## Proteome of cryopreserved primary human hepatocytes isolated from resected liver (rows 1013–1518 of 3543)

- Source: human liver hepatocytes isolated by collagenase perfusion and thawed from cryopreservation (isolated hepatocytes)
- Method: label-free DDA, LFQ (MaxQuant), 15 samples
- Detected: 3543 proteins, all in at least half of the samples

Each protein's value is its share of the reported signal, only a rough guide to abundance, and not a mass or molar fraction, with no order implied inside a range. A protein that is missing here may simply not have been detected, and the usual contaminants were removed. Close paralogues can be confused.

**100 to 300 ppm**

| gene | description |
| --- | --- |
| ACBD5 | Acyl-CoA-binding domain-containing protein 5 |
| ASAH1 | Acid ceramidase |
| ASGR2 | Asialoglycoprotein receptor 2 |
| CISD1 | CDGSH iron-sulfur domain-containing protein 1 |
| CLUH | Clustered mitochondria homolog |
| CYP2C19 | Cytochrome P450 2C19 |
| ETHE1 | Persulfide dioxygenase ETHE1, mitochondrial |
| FUOM | Fucose mutarotase |
| GARS1 | Glycine--tRNA ligase |
| GART | Trifunctional purine biosynthetic protein adenosine-3 |
| GNPNAT1 | Glucosamine 6-phosphate N-acetyltransferase |
| IGF2R | Cation-independent mannose-6-phosphate receptor |
| IPO5 | Importin-5 |
| MIA2 | Melanoma inhibitory activity protein 2 |
| NBAS | NBAS subunit of NRZ tethering complex |
| NDUFB10 | NADH dehydrogenase [ubiquinone] 1 beta subcomplex subunit 10 |
| NPEPPS | Puromycin-sensitive aminopeptidase |
| PARP1 | Poly [ADP-ribose] polymerase 1 |
| PDHB | Pyruvate dehydrogenase E1 component subunit beta, mitochondrial |
| PGAM5 | Serine/threonine-protein phosphatase PGAM5, mitochondrial |
| PMVK | Phosphomevalonate kinase |
| PPP6R2 | Serine/threonine-protein phosphatase 6 regulatory subunit 2 |
| PRKAR1A | cAMP-dependent protein kinase type I-alpha regulatory subunit |
| PRPF8 | Pre-mRNA-processing-splicing factor 8 |
| RAC1/RAC3 | Ras-related C3 botulinum toxin substrate 1 |
| RBP5 | Retinol-binding protein 5 |
| RPL30 | Large ribosomal subunit protein eL30 |
| RPLP1 | Large ribosomal subunit protein P1 |
| RPS21 | Small ribosomal subunit protein eS21 |
| RTCB | RNA-splicing ligase RtcB homolog |
| SLC25A4 | ADP/ATP translocase 1 |
| SNRNP200 | U5 small nuclear ribonucleoprotein 200 kDa helicase |
| SNTB1 | Beta-1-syntrophin |
| SPCS3 | Signal peptidase complex subunit 3 |
| UAP1 | UDP-N-acetylhexosamine pyrophosphorylase |
| VIL1 | Villin-1 |
| XPO1 | Exportin-1 |
| YARS1 | Tyrosine--tRNA ligase, cytoplasmic |

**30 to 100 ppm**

| gene | description |
| --- | --- |
| A1BG | Alpha-1B-glycoprotein |
| ABCC2 | ATP-binding cassette sub-family C member 2 |
| ABCE1 | ATP-binding cassette sub-family E member 1 |
| ABCF1 | ATP-binding cassette sub-family F member 1 |
| ABLIM3 | Actin-binding LIM protein 3 |
| ACACA | Acetyl-CoA carboxylase 1 |
| ACADL | Long-chain specific acyl-CoA dehydrogenase, mitochondrial |
| ACOX3 | Peroxisomal acyl-coenzyme A oxidase 3 |
| ACSF3 | Malonate--CoA ligase ACSF3, mitochondrial |
| ACTR1A | Alpha-centractin |
| ACY3 | N-acyl-aromatic-L-amino acid amidohydrolase (carboxylate-forming) |
| AFMID | Kynurenine formamidase |
| AGT | Angiotensinogen |
| AIG1 | Androgen-induced gene 1 protein |
| AIMP1 | Aminoacyl tRNA synthase complex-interacting multifunctional protein 1 |
| AIMP2 | Aminoacyl tRNA synthase complex-interacting multifunctional protein 2 |
| ALDH16A1 | Aldehyde dehydrogenase family 16 member A1 |
| ALDH18A1 | Delta-1-pyrroline-5-carboxylate synthase |
| AP1M1 | AP-1 complex subunit mu-1 |
| AP2A1 | AP-2 complex subunit alpha-1 |
| AP3B1 | AP-3 complex subunit beta-1 |
| APCS | Serum amyloid P-component |
| APOC1 | Apolipoprotein C-I |
| APOC2 | Apolipoprotein C-II |
| ARF5 | ADP-ribosylation factor 5 |
| ARHGAP1 | Rho GTPase-activating protein 1 |
| ARL1 | ADP-ribosylation factor-like protein 1 |
| ARMT1 | Damage-control phosphatase ARMT1 |
| ARPC1A | Actin-related protein 2/3 complex subunit 1A |
| ARPC3 | Actin-related protein 2/3 complex subunit 3 |
| ARPC5 | Actin-related protein 2/3 complex subunit 5 |
| ASMTL | Probable bifunctional dTTP/UTP pyrophosphatase/methyltransferase protein |
| ASPG | 60 kDa lysophospholipase |
| ATP5F1D | ATP synthase F(1) complex subunit delta, mitochondrial |
| ATP5MK | ATP synthase F(0) complex subunit k, mitochondrial |
| AZGP1 | Zinc-alpha-2-glycoprotein |
| B2M | Beta-2-microglobulin |
| BCKDHB | 2-oxoisovalerate dehydrogenase subunit beta, mitochondrial |
| BCKDK | Branched-chain alpha-ketoacid dehydrogenase kinase |
| BCL2L13 | Bcl-2-like protein 13 |
| BCO2 | Carotenoid-cleaving dioxygenase, mitochondrial |
| BCS1L | Mitochondrial chaperone BCS1 |
| BID | BH3-interacting domain death agonist |
| BOK | Bcl-2-related ovarian killer protein |
| BPNT1 | 3'(2'),5'-bisphosphate nucleotidase 1 |
| BSG | Basigin |
| BTF3 | Transcription factor BTF3 |
| BZW1 | eIF5-mimic protein 2 |
| C2orf72 | Uncharacterized protein C2orf72 |
| CALU | Calumenin |
| CAMK2D | Calcium/calmodulin-dependent protein kinase type II subunit delta |
| CAMK2G | Calcium/calmodulin-dependent protein kinase type II subunit gamma |
| CAPRIN1 | Caprin-1 |
| CAPZA1 | F-actin-capping protein subunit alpha-1 |
| CAPZA2 | F-actin-capping protein subunit alpha-2 |
| CAPZB | F-actin-capping protein subunit beta |
| CAST | Calpastatin |
| CCS | Copper chaperone for superoxide dismutase |
| CDC42 | Cell division control protein 42 homolog |
| CDK5RAP3 | CDK5 regulatory subunit-associated protein 3 |
| CFB | Complement factor B |
| CGN | Cingulin |
| CGNL1 | Cingulin-like protein 1 |
| CHCHD3 | MICOS complex subunit MIC19 |
| CHMP4B | Charged multivesicular body protein 4b |
| CISD2 | CDGSH iron-sulfur domain-containing protein 2 |
| CISD3 | CDGSH iron-sulfur domain-containing protein 3, mitochondrial |
| CLIC1 | Chloride intracellular channel protein 1 |
| CLIC4 | Chloride intracellular channel protein 4 |
| CLINT1 | Clathrin interactor 1 |
| CLPP | ATP-dependent Clp protease proteolytic subunit, mitochondrial |
| CLPTM1 | Putative lipid scramblase CLPTM1 |
| CLPX | ATP-dependent clpX-like chaperone, mitochondrial |
| CLTA | Clathrin light chain A |
| CLTB | Clathrin light chain B |
| CLU | Clusterin |
| CMAS | N-acylneuraminate cytidylyltransferase |
| CNP | 2',3'-cyclic-nucleotide 3'-phosphodiesterase |
| CNPY2 | Canopy FGF signaling regulator 2 |
| COA3 | Cytochrome c oxidase assembly factor 3 homolog, mitochondrial |
| COBLL1 | Cordon-bleu protein-like 1 |
| COPZ1 | Coatomer subunit zeta-1 |
| COQ5 | 2-methoxy-6-polyprenyl-1,4-benzoquinol methylase, mitochondrial |
| CORO1B | Coronin-1B |
| CORO1C | Coronin-1C |
| CP | Ceruloplasmin |
| CPNE1 | Copine-1 |
| CPOX | Oxygen-dependent coproporphyrinogen-III oxidase, mitochondrial |
| CSRP1 | Cysteine and glycine-rich protein 1 |
| CTSA | Lysosomal protective protein |
| CUTA | Protein CutA |
| CYP20A1 | Cytochrome P450 20A1 |
| CYP3A5 | Cytochrome P450 3A5 |
| CYP7B1 | Cytochrome P450 7B1 |
| DCTN1 | Dynactin subunit 1 |
| DCTN2 | Dynactin subunit 2 |
| DDX19B | ATP-dependent RNA helicase DDX19B |
| DDX3X | ATP-dependent RNA helicase DDX3X |
| DGAT1 | Diacylglycerol O-acyltransferase 1 |
| DHRS3 | Short-chain dehydrogenase/reductase 3 |
| DHX15 | ATP-dependent RNA helicase DHX15 |
| DIABLO | Diablo IAP-binding mitochondrial protein |
| DNAJA1 | DnaJ homolog subfamily A member 1 |
| DNAJA2 | DnaJ homolog subfamily A member 2 |
| DNAJB11 | DnaJ homolog subfamily B member 11 |
| DNAJC11 | DnaJ homolog subfamily C member 11 |
| DNM1L | Dynamin-1-like protein |
| DNM2 | Dynamin-2 |
| DPH5 | Diphthine methyl ester synthase |
| DPM1 | Dolichol-phosphate mannosyltransferase subunit 1 |
| DPP4 | Dipeptidyl peptidase 4 |
| DUSP3 | Dual specificity protein phosphatase 3 |
| DYNLL2 | Dynein light chain 2, cytoplasmic |
| ECPAS | Proteasome adapter and scaffold protein ECM29 |
| EDF1 | Endothelial differentiation-related factor 1 |
| EFHD1 | EF-hand domain-containing protein D1 |
| EFTUD2 | 116 kDa U5 small nuclear ribonucleoprotein component |
| EGFR | Epidermal growth factor receptor |
| EHD1 | EH domain-containing protein 1 |
| EHD4 | EH domain-containing protein 4 |
| EI24 | Etoposide-induced protein 2.4 homolog |
| EIF1AX | Eukaryotic translation initiation factor 1A, X-chromosomal |
| EIF2S2 | Eukaryotic translation initiation factor 2 subunit 2 |
| EIF3B | Eukaryotic translation initiation factor 3 subunit B |
| EIF3D | Eukaryotic translation initiation factor 3 subunit D |
| EIF3F | Eukaryotic translation initiation factor 3 subunit F |
| EIF3J | Eukaryotic translation initiation factor 3 subunit J |
| EIF3L | Eukaryotic translation initiation factor 3 subunit L |
| EIF3M | Eukaryotic translation initiation factor 3 subunit M |
| EIF4A2 | Eukaryotic initiation factor 4A-II |
| EIF4A3 | Eukaryotic initiation factor 4A-III |
| EIF4B | Eukaryotic translation initiation factor 4B |
| EIF4G2 | Eukaryotic translation initiation factor 4 gamma 2 |
| EIF4H | Eukaryotic translation initiation factor 4H |
| EIF5 | Eukaryotic translation initiation factor 5 |
| EIF5B | Eukaryotic translation initiation factor 5B |
| EIF6 | Eukaryotic translation initiation factor 6 |
| ELAVL1 | ELAV-like protein 1 |
| ELOB | Elongin-B |
| ENPP1 | Ectonucleotide pyrophosphatase/phosphodiesterase family member 1 |
| EPB41 | Protein 4.1 |
| ERG28 | Ergosterol biosynthetic protein 28 homolog |
| EWSR1 | RNA-binding protein EWS |
| EXOC3L4 | Exocyst complex component 3-like protein 4 |
| FAF2 | FAS-associated factor 2 |
| FAM114A1 | Protein NOXP20 |
| FARSB | Phenylalanine--tRNA ligase beta subunit |
| FAU | Ubiquitin-like FUBI-ribosomal protein eS30 fusion protein |
| FDFT1 | Squalene synthase |
| FDX1 | Adrenodoxin, mitochondrial |
| FKBP5 | Peptidyl-prolyl cis-trans isomerase FKBP5 |
| FLOT2 | Flotillin-2 |
| FMC1/LUC7L2 | Protein FMC1 homolog |
| FMO4 | Dimethylaniline monooxygenase [N-oxide-forming] 4 |
| FN3K | Fructosamine-3-kinase |
| FUBP1 | Far upstream element-binding protein 1 |
| FUCA1 | Tissue alpha-L-fucosidase |
| FXN | Frataxin, mitochondrial |
| GBA3 | Cytosolic beta-glucosidase |
| GBP1 | Guanylate-binding protein 1 |
| GCKR | Glucokinase regulatory protein |
| GCSH | Glycine cleavage system H protein, mitochondrial |
| GFM1 | Elongation factor G, mitochondrial |
| GFUS | GDP-L-fucose synthase |
| GHITM | Growth hormone-inducible transmembrane protein |
| GK/GK3 | Glycerol kinase |
| GLB1 | Beta-galactosidase |
| GLRX3 | Glutaredoxin-3 |
| GMPPB | Mannose-1-phosphate guanylyltransferase catalytic subunit beta |
| GMPR2 | GMP reductase 2 |
| GNE | Bifunctional UDP-N-acetylglucosamine 2-epimerase/N-acetylmannosamine kinase |
| GPAM | Glycerol-3-phosphate acyltransferase 1, mitochondrial |
| GPHN | Gephyrin |
| GPX1 | Glutathione peroxidase 1 |
| GPX4 | Phospholipid hydroperoxide glutathione peroxidase GPX4 |
| GRPEL1 | GrpE protein homolog 1, mitochondrial |
| GYG2 | Glycogenin-2 |
| H1-2 | Histone H1.2 |
| HACL1 | 2-hydroxyacyl-CoA lyase 1 |
| HDHD2 | Haloacid dehalogenase-like hydrolase domain-containing protein 2 |
| HDHD5 | Haloacid dehalogenase-like hydrolase domain-containing 5 |
| HEXA | Beta-hexosaminidase subunit alpha |
| HEXB | Beta-hexosaminidase subunit beta |
| HLA-A | HLA class I histocompatibility antigen, A alpha chain |
| HNRNPAB | Heterogeneous nuclear ribonucleoprotein A/B |
| HNRNPR | Heterogeneous nuclear ribonucleoprotein R |
| HNRNPUL2 | Heterogeneous nuclear ribonucleoprotein U-like protein 2 |
| HPRT1 | Hypoxanthine-guanine phosphoribosyltransferase |
| HPX | Hemopexin |
| HRG | Histidine-rich glycoprotein |
| HSPA6/HSPA7 | Heat shock 70 kDa protein 6 |
| HTATIP2 | Protein HTATIP2 |
| HUWE1 | E3 ubiquitin-protein ligase HUWE1 |
| IBA57 | Iron-sulfur cluster assembly factor IBA57, mitochondrial |
| IDH3A | Isocitrate dehydrogenase [NAD] subunit alpha, mitochondrial |
| IGHG1 | Immunoglobulin heavy constant gamma 1 |
| ILK | Scaffold protein ILK |
| IMPDH2 | Inosine-5'-monophosphate dehydrogenase 2 |
| IRGQ | Immunity-related GTPase family Q protein |
| ITGB1 | Integrin beta-1 |
| ITIH1 | Inter-alpha-trypsin inhibitor heavy chain H1 |
| ITIH2 | Inter-alpha-trypsin inhibitor heavy chain H2 |
| ITIH4 | Inter-alpha-trypsin inhibitor heavy chain H4 |
| JAGN1 | Protein jagunal homolog 1 |
| KANK1 | KN motif and ankyrin repeat domain-containing protein 1 |
| KHDRBS1 | KH domain-containing, RNA-binding, signal transduction-associated protein 1 |
| L2HGDH | L-2-hydroxyglutarate dehydrogenase, mitochondrial |
| LAMP2 | Lysosome-associated membrane glycoprotein 2 |
| LARS1 | Leucine--tRNA ligase, cytoplasmic |
| LETM1 | Mitochondrial proton/calcium exchanger protein |
| LGALS3BP | Galectin-3-binding protein |
| LMF2 | Lipase maturation factor 2 |
| LRBA | Lipopolysaccharide-responsive and beige-like anchor protein |
| LRPAP1 | Alpha-2-macroglobulin receptor-associated protein |
| LRRFIP1 | Leucine-rich repeat flightless-interacting protein 1 |
| LYPLA1 | Acyl-protein thioesterase 1 |
| LYPLAL1 | Lysophospholipase-like protein 1 |
| MACF1 | Microtubule-actin cross-linking factor 1, isoforms 1/2/3/4/5 |
| MACROD1 | ADP-ribose glycohydrolase MACROD1 |
| MACROH2A1 | Core histone macro-H2A.1 |
| MAGT1 | Dolichyl-diphosphooligosaccharide--protein glycosyltransferase subunit MAGT1 |
| MANF | Mesencephalic astrocyte-derived neurotrophic factor |
| MAP2K1 | Dual specificity mitogen-activated protein kinase kinase 1 |
| MARS1 | Methionine--tRNA ligase, cytoplasmic |
| MAT2A | S-adenosylmethionine synthase isoform type-2 |
| MCEE | Methylmalonyl-CoA epimerase, mitochondrial |
| MEMO1 | Protein MEMO1 |
| MESD | LRP chaperone MESD |
| MGLL | Monoglyceride lipase |
| MGST3 | Glutathione S-transferase 3, mitochondrial |
| MMAA | Methylmalonic aciduria type A protein, mitochondrial |
| MRPS2 | Small ribosomal subunit protein uS2m |
| MSRA | Mitochondrial peptide methionine sulfoxide reductase |
| MT-ATP6 | ATP synthase F(0) complex subunit a |
| MT-CO3 | Cytochrome c oxidase subunit 3 |
| MTAP | S-methyl-5'-thioadenosine phosphorylase |
| MTARC1 | Mitochondrial amidoxime-reducing component 1 |
| MTCH1 | Mitochondrial carrier homolog 1 |
| MTX2 | Metaxin-2 |
| MVK | Mevalonate kinase |
| MYLK | Myosin light chain kinase, smooth muscle |
| MYO1C | Unconventional myosin-Ic |
| NAAA | N-acylethanolamine-hydrolyzing acid amidase |
| NACA | Nascent polypeptide-associated complex subunit alpha |
| NAGS | N-acetylglutamate synthase, mitochondrial |
| NARS1 | Asparagine--tRNA ligase, cytoplasmic |
| NAT8 | N-acetyltransferase 8 |
| NAXE | NAD(P)H-hydrate epimerase |
| NCLN | BOS complex subunit NCLN |
| NDUFA12 | NADH dehydrogenase [ubiquinone] 1 alpha subcomplex subunit 12 |
| NDUFA2 | NADH dehydrogenase [ubiquinone] 1 alpha subcomplex subunit 2 |
| NDUFA5 | NADH dehydrogenase [ubiquinone] 1 alpha subcomplex subunit 5 |
| NDUFA6 | NADH dehydrogenase [ubiquinone] 1 alpha subcomplex subunit 6 |
| NDUFA7 | NADH dehydrogenase [ubiquinone] 1 alpha subcomplex subunit 7 |
| NDUFA8 | NADH dehydrogenase [ubiquinone] 1 alpha subcomplex subunit 8 |
| NDUFB1 | NADH dehydrogenase [ubiquinone] 1 beta subcomplex subunit 1 |
| NDUFB4 | NADH dehydrogenase [ubiquinone] 1 beta subcomplex subunit 4 |
| NDUFB8 | NADH dehydrogenase [ubiquinone] 1 beta subcomplex subunit 8, mitochondrial |
| NDUFB9 | NADH dehydrogenase [ubiquinone] 1 beta subcomplex subunit 9 |
| NDUFS4 | NADH dehydrogenase [ubiquinone] iron-sulfur protein 4, mitochondrial |
| NDUFS7 | NADH dehydrogenase [ubiquinone] iron-sulfur protein 7, mitochondrial |
| NDUFS8 | NADH dehydrogenase [ubiquinone] iron-sulfur protein 8, mitochondrial |
| NDUFV2 | NADH dehydrogenase [ubiquinone] flavoprotein 2, mitochondrial |
| NHERF2 | Na(+)/H(+) exchange regulatory cofactor NHE-RF2 |
| NLN | Neurolysin, mitochondrial |
| NME1 | Nucleoside diphosphate kinase A |
| NMT1 | Glycylpeptide N-tetradecanoyltransferase 1 |
| NOP56 | Nucleolar protein 56 |
| NOP58 | Nucleolar protein 58 |
| NPC2 | NPC intracellular cholesterol transporter 2 |
| NSF | Vesicle-fusing ATPase |
| NUCB2 | Nucleobindin-2 |
| NUDC | Nuclear migration protein nudC |
| NUDT6 | Nucleoside diphosphate-linked moiety X motif 6 |
| OPA1 | Dynamin-like GTPase OPA1, mitochondrial |
| OSBP | Oxysterol-binding protein 1 |
| OTUB1 | Ubiquitin thioesterase OTUB1 |
| PABPC4 | Polyadenylate-binding protein 4 |
| PALM2AKAP2 | PALM2-AKAP2 fusion protein |
| PCBP2 | Poly(rC)-binding protein 2 |
| PCMT1 | Protein-L-isoaspartate(D-aspartate) O-methyltransferase |
| PDAP1 | 28 kDa heat- and acid-stable phosphoprotein |
| PDF | Peptide deformylase, mitochondrial |
| PDK3 | [Pyruvate dehydrogenase (acetyl-transferring)] kinase isozyme 3, mitochondrial |
| PDXP | Chronophin |
| PFKFB1 | 6-phosphofructo-2-kinase/fructose-2,6-bisphosphatase 1 |
| PFKM | ATP-dependent 6-phosphofructokinase, muscle type |
| PHKG2 | Phosphorylase b kinase gamma catalytic chain, liver/testis isoform |
| PHPT1 | 14 kDa phosphohistidine phosphatase |
| PHYHD1 | Phytanoyl-CoA dioxygenase domain-containing protein 1 |
| PHYKPL | 5-phosphohydroxy-L-lysine phospho-lyase |
| PICALM | Phosphatidylinositol-binding clathrin assembly protein |
| PIK3AP1 | Phosphoinositide 3-kinase adapter protein 1 |
| PITPNB | Phosphatidylinositol transfer protein beta isoform |
| PITRM1 | Presequence protease, mitochondrial |
| PLIN4 | Perilipin-4 |
| PLPBP | Pyridoxal phosphate homeostasis protein |
| PLS1 | Plastin-1 |
| PMPCB | Mitochondrial-processing peptidase subunit beta |
| POFUT1 | GDP-fucose protein O-fucosyltransferase 1 |
| POLDIP2 | Polymerase delta-interacting protein 2 |
| PON2 | Serum paraoxonase/arylesterase 2 |
| PPCS | Phosphopantothenate--cysteine ligase |
| PPM1A | Protein phosphatase 1A |
| PPP1CA | Serine/threonine-protein phosphatase PP1-alpha catalytic subunit |
| PPP1R7 | Protein phosphatase 1 regulatory subunit 7 |
| PREP | Prolyl endopeptidase |
| PRKAB2 | 5'-AMP-activated protein kinase subunit beta-2 |
| PRPF19 | Pre-mRNA-processing factor 19 |
| PRPSAP1 | Phosphoribosyl pyrophosphate synthase-associated protein 1 |
| PRRC1 | Protein PRRC1 |
| PSMB8 | Proteasome subunit beta type-8 |
| PSMC1 | 26S proteasome regulatory subunit 4 |
| PSMD14 | 26S proteasome non-ATPase regulatory subunit 14 |
| PSMD4 | 26S proteasome non-ATPase regulatory subunit 4 |
| PSMD7 | 26S proteasome non-ATPase regulatory subunit 7 |
| PSMD8 | 26S proteasome non-ATPase regulatory subunit 8 |
| PTER | N-acetyltaurine hydrolase |
| PTGES2 | Prostaglandin E synthase 2 |
| PTGES3 | Prostaglandin E synthase 3 |
| PTPA | Serine/threonine-protein phosphatase 2A activator |
| PURA | Transcriptional activator protein Pur-alpha |
| RAB10 | Ras-related protein Rab-10 |
| RAB18 | Ras-related protein Rab-18 |
| RAB1B | Ras-related protein Rab-1B |
| RAB8A | Ras-related protein Rab-8A |
| RAD23A | UV excision repair protein RAD23 homolog A |
| RALY | RNA-binding protein Raly |
| RANBP1 | Ran-specific GTPase-activating protein |
| RBBP9 | Serine hydrolase RBBP9 |
| RBKS | Ribokinase |
| RBP4 | Retinol-binding protein 4 |
| RDH14 | Retinol dehydrogenase 14 |
| RHOA | Transforming protein RhoA |
| RILP | Rab-interacting lysosomal protein |
| RMDN2 | Regulator of microtubule dynamics protein 2 |
| RMDN3 | Regulator of microtubule dynamics protein 3 |
| RPL36AL | Ribosomal protein eL42-like |
| RPL38 | Large ribosomal subunit protein eL38 |
| RPL3L | Ribosomal protein uL3-like |
| RPS15A | Small ribosomal subunit protein uS8 |
| RPS27L | Ribosomal protein eS27-like |
| RTN3 | Reticulon-3 |
| SAMM50 | Sorting and assembly machinery component 50 homolog |
| SAT2 | Thialysine N-epsilon-acetyltransferase |
| SCFD1 | Sec1 family domain-containing protein 1 |
| SCO1 | Protein SCO1 homolog, mitochondrial |
| SDHC | Succinate dehydrogenase cytochrome b560 subunit, mitochondrial |
| SDHD | Succinate dehydrogenase [ubiquinone] cytochrome b small subunit, mitochondrial |
| SDS | L-serine dehydratase/L-threonine deaminase |
| SDSL | Serine dehydratase-like |
| SEC13 | Protein SEC13 homolog |
| SEC14L4 | SEC14-like protein 4 |
| SEC24A | Protein transport protein Sec24A |
| SEC24C | Protein transport protein Sec24C |
| SEC24D | Protein transport protein Sec24D |
| SEC61G | Protein transport protein Sec61 subunit gamma |
| SELENOO | Protein adenylyltransferase SelO, mitochondrial |
| SEPHS2 | Selenide, water dikinase 2 |
| SEPSECS | O-phosphoseryl-tRNA(Sec) selenium transferase |
| SEPTIN2 | Septin-2 |
| SEPTIN7 | Septin-7 |
| SEPTIN9 | Septin-9 |
| SERP1/SERP2 | Stress-associated endoplasmic reticulum protein 1 |
| SERPINA3 | Alpha-1-antichymotrypsin |
| SERPING1 | Plasma protease C1 inhibitor |
| SF3B1 | Splicing factor 3B subunit 1 |
| SF3B2 | Splicing factor 3B subunit 2 |
| SF3B3 | Splicing factor 3B subunit 3 |
| SFXN2 | Sideroflexin-2 |
| SFXN5 | Sideroflexin-5 |
| SGPL1 | Sphingosine-1-phosphate lyase 1 |
| SLC22A1 | Solute carrier family 22 member 1 |
| SLC25A10 | Mitochondrial dicarboxylate carrier |
| SLC25A42 | Mitochondrial coenzyme A transporter SLC25A42 |
| SLC38A3 | Sodium-coupled neutral amino acid transporter 3 |
| SLCO1B3 | Solute carrier organic anion transporter family member 1B3 |
| SLCO2B1 | Solute carrier organic anion transporter family member 2B1 |
| SLIRP | SRA stem-loop-interacting RNA-binding protein, mitochondrial |
| SNRNP70 | U1 small nuclear ribonucleoprotein 70 kDa |
| SNRPD3 | Small nuclear ribonucleoprotein Sm D3 |
| SNX2 | Sorting nexin-2 |
| SPATS2L | SPATS2-like protein |
| SPCS2 | Signal peptidase complex subunit 2 |
| SPG7 | Mitochondrial inner membrane m-AAA protease component paraplegin |
| SRP14 | Signal recognition particle 14 kDa protein |
| SRP68 | Signal recognition particle subunit SRP68 |
| SRP72 | Signal recognition particle subunit SRP72 |
| SRSF1 | Serine/arginine-rich splicing factor 1 |
| SRSF2 | Serine/arginine-rich splicing factor 2 |
| SRSF3 | Serine/arginine-rich splicing factor 3 |
| SRSF6 | Serine/arginine-rich splicing factor 6 |
| SRSF7 | Serine/arginine-rich splicing factor 7 |
| SSB | Lupus La protein |
| SSBP1 | Single-stranded DNA-binding protein, mitochondrial |
| SSR3 | Translocon-associated protein subunit gamma |
| SSR4 | Translocon-associated protein subunit delta |
| ST6GAL1 | Beta-galactoside alpha-2,6-sialyltransferase 1 |
| STAT1 | Signal transducer and activator of transcription 1-alpha/beta |
| STIM1 | Stromal interaction molecule 1 |
| STRAP | Serine-threonine kinase receptor-associated protein |
| STT3B | Dolichyl-diphosphooligosaccharide--protein glycosyltransferase subunit STT3B |
| SUB1 | Activated RNA polymerase II transcriptional coactivator p15 |
| SULT1B1 | Sulfotransferase 1B1 |
| SULT1E1 | Sulfotransferase 1E1 |
| SYNJ2BP | Synaptojanin-2-binding protein |
| TACO1 | Translational activator of cytochrome c oxidase 1 |
| TAGLN2 | Transgelin-2 |
| TARS2 | Threonine--tRNA ligase, mitochondrial |
| TAT | Tyrosine aminotransferase |
| TBL2 | Transducin beta-like protein 2 |
| TFAM | Transcription factor A, mitochondrial |
| THOP1 | Thimet oligopeptidase |
| THRAP3 | Thyroid hormone receptor-associated protein 3 |
| TICAM2/TMED7 | TIR domain-containing adapter molecule 2 |
| TIMM44 | Mitochondrial import inner membrane translocase subunit TIM44 |
| TIMM8A | Mitochondrial import inner membrane translocase subunit Tim8 A |
| TM7SF2 | Delta(14)-sterol reductase TM7SF2 |
| TMCO1 | Calcium load-activated calcium channel |
| TMED4 | Transmembrane emp24 domain-containing protein 4 |
| TMED5 | Transmembrane emp24 domain-containing protein 5 |
| TMED9 | Transmembrane emp24 domain-containing protein 9 |
| TMEM109 | Voltage-gated monoatomic cation channel TMEM109 |
| TMEM126A | Transmembrane protein 126A |
| TMEM256 | Transmembrane protein 256 |
| TMEM33 | Transmembrane protein 33 |
| TMOD3 | Tropomodulin-3 |
| TMPO | Lamina-associated polypeptide 2, isoforms beta/gamma |
| TMX1 | Thioredoxin-related transmembrane protein 1 |
| TNKS1BP1 | 182 kDa tankyrase-1-binding protein |
| TNPO1 | Transportin-1 |
| TNS3 | Tensin-3 |
| TOLLIP | Toll-interacting protein |
| TOM1 | Target of Myb1 membrane trafficking protein |
| TOMM20 | Mitochondrial import receptor subunit TOM20 homolog |
| TOMM7 | Mitochondrial import receptor subunit TOM7 homolog |
| TPD52 | Tumor protein D52 |
| TPR | Nucleoprotein TPR |
| TPT1 | Translationally-controlled tumor protein |
| TRIM25 | E3 ubiquitin/ISG15 ligase TRIM25 |
| TRIM28 | Transcription intermediary factor 1-beta |
| TSN | Translin |
| TTN | Titin |
| TTR | Transthyretin |
| TUBA4A | Tubulin alpha-4A chain |
| TUBB2A/TUBB2B | Tubulin beta-2A chain |
| TWF2 | Twinfilin-2 |
| TXNRD1 | Thioredoxin reductase 1, cytoplasmic |
| U2AF2 | Splicing factor U2AF 65 kDa subunit |
| UBE2D3/UBE2D2 | Ubiquitin-conjugating enzyme E2 D3 |
| UBE2L3 | Ubiquitin-conjugating enzyme E2 L3 |
| UBE2V1 | Ubiquitin-conjugating enzyme E2 variant 1 |
| UBQLN1 | Ubiquilin-1 |
| UBR4 | E3 ubiquitin-protein ligase UBR4 |
| UBXN4 | UBX domain-containing protein 4 |
| UCHL3 | Ubiquitin carboxyl-terminal hydrolase isozyme L3 |
| UFM1 | Ubiquitin-fold modifier 1 |
| UGT2A3 | UDP-glucuronosyltransferase 2A3 |
| UMPS | Uridine 5'-monophosphate synthase |
| UPF1 | Regulator of nonsense transcripts 1 |
| UQCR10 | Cytochrome b-c1 complex subunit 9 |
| UQCRQ | Cytochrome b-c1 complex subunit 8 |
| USP14 | Ubiquitin carboxyl-terminal hydrolase 14 |
| VAT1 | Synaptic vesicle membrane protein VAT-1 homolog |
| VPS29 | Vacuolar protein sorting-associated protein 29 |
| YARS2 | Tyrosine--tRNA ligase, mitochondrial |
| YWHAH | 14-3-3 protein eta |
| ZC3HAV1 | Zinc finger CCCH-type antiviral protein 1 |